Title: RNA binding motif protein 12 (RBM12), Gallus gallus [A0A1D5PFX6]

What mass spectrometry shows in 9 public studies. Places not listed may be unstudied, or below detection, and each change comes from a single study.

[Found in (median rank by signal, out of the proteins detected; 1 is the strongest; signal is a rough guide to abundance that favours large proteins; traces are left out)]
* bursa of Fabricius (Gallus gallus with Reticuloendotheliosis virus); rank 340 of 5600 (1 study)
* chondrogenic micromass culture; rank 540 of 5900 (1 study)
* DT40 cells; rank 620 of 5100 (2 studies, 570 to 660)
* brain; rank 1100 of 6300 (1 study)
* midbrain; rank 1000 of 5800 (1 study)
* embryonic fibroblasts; rank 860 of 2300 (1 study)
* liver; rank 1500 of 5300 (1 study)

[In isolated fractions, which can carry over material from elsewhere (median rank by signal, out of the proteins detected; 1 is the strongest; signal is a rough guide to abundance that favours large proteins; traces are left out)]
* DT40 cells, chromatin; rank 330 of 4200 (1 study)

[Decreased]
* day 15 vs day 1 of chondrogenic culture — chondrogenic micromass cultures from chicken embryonic limb bud chondroprogenitor cells — 2.2× (n=3)

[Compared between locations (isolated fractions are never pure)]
* migrasomes (collagen) vs cell body — Gallus gallus embryo cells — 2× lower (n=3)
* migrasomes (trypsin) vs cell body — Gallus gallus embryo cells — 2.5× lower (n=2)